LOC_Os10g38970 Expressed protein in Oryza sativa [Q8LN31]

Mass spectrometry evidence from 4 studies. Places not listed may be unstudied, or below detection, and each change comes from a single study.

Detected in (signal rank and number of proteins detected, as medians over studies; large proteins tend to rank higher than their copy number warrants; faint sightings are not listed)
• shoot (Oryza sativa with Rhizoctonia solani)  rank 2800 of 4300 (1 study)
• shoot  rank 2900 of 4300 (1 study)
• leaf  rank 4200 of 6200 (3 studies, 1500 to 6600)